# PA5139, Solute-binding protein family 3/N-terminal domain-containing protein, Pseudomonas aeruginosa [Q9HU45]

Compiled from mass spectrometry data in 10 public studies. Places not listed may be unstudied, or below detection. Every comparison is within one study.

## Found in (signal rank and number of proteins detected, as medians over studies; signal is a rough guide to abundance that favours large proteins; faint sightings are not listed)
• intracellular in epithelial cells (Pseudomonas aeruginosa with Homo sapiens) | #1100 of 4200 (1 study)
• cultured cells | #1200 of 3300 (7 studies, 380 to 2300)
• cultured cells (Pseudomonas aeruginosa with Pseudomonas phage phiKZ) | #1200 of 3000 (2 studies, 1200 to 1300)
• cultured cells (Pseudomonas aeruginosa with Pseudomonas phage WCHPA-P1) | #2400 of 3400 (1 study)

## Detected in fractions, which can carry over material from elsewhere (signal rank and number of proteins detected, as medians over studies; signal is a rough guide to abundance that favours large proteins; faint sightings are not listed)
• cultured cells, soluble fraction | #600 of 2200 (1 study)

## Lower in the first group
• aztreonam (4 h) vs untreated 4 h control — Pseudomonas aeruginosa clinical isolate LESB58 grown in cation-adjusted Mueller-Hinton broth — 3.1x (n=4)
• carbenicillin (4 h) vs untreated 4 h control — Pseudomonas aeruginosa clinical isolate LESB58 grown in cation-adjusted Mueller-Hinton broth — 2.5x (n=4)
• piperacillin (4 h) vs untreated 4 h control — Pseudomonas aeruginosa clinical isolate LESB58 grown in cation-adjusted Mueller-Hinton broth — 3.5x (n=4)